**DSP Desmoplakin in Sus scrofa [F1RW75]**

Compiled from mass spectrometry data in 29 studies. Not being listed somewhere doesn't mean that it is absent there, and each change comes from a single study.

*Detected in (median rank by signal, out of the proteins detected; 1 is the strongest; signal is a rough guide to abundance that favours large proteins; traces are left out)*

anterior pituitary cells [no. 36 of 6400 (1 study)]
bladder urothelium [no. 18 of 490 (1 study)]
granulosa cells [no. 77 of 3100 (1 study)]
heart [no. 57 of 1400 (1 study)]
endometrium [no. 120 of 5100 (1 study)]
right ventricle [no. 140 of 5000 (1 study)]
left ventricle [no. 160 of 5000 (1 study)]
left atrium [no. 200 of 5200 (1 study)]
pancreatic ductal organoids [no. 260 of 8300 (1 study)]
right atrium [no. 210 of 5200 (1 study)]
cecum [no. 220 of 3500 (1 study)]
stomach fundus [no. 210 of 2400 (1 study)]
proximal colon [no. 250 of 3500 (1 study)]
heart left ventricle [no. 250 of 2400 (2 studies, 140 to 360)]
duodenum [no. 350 of 3500 (1 study)]
ileum [no. 360 of 3300 (1 study)]
stomach pylorus [no. 350 of 3000 (1 study)]
vocal fold [no. 270 of 1600 (1 study)]
breast [no. 330 of 2200 (1 study)]
jejunum [no. 450 of 3500 (1 study)]
heart [no. 630 of 2400 (1 study)]
distal colon [no. 780 of 3200 (1 study)]
pancreas [no. 1200 of 6500 (2 studies, 1100 to 1200)]
liver [no. 1000 of 3700 (2 studies, 760 to 1200)]
IPEC-J2 cells [no. 870 of 2000 (1 study)]
fermented sausage (Sus scrofa with Lactococcus lactis) [no. 970 of 1900 (1 study)]
lung [no. 1200 of 2800 (2 studies, 310 to 2000)]
lung [no. 1500 of 4200 (2 studies, 1400 to 1600)]
peripheral blood mononuclear cells [no. 1200 of 2800 (1 study)]
lung lower lobe [no. 1500 of 3200 (1 study)]
IPEC-J2 cells (Sus scrofa with Salmonella enterica) [no. 1300 of 2100 (1 study)]
longissimus dorsi muscle [no. 2100 of 5100 (1 study)]
lung upper lobe [no. 2000 of 2900 (1 study)]

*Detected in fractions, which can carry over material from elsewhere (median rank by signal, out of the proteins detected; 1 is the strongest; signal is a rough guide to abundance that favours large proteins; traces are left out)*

heart, extracellular matrix [no. 23 of 530 (1 study)]
breast, decellularized extracellular matrix [no. 40 of 1300 (1 study)]
seminal plasma, extracellular vesicles [no. 380 of 1500 (2 studies, 320 to 450)]

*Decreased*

6 months vs 0 months old, small-body Lijiang pigs, in longissimus dorsi muscle of small-body Lijiang pigs: 3.4-fold (n=3)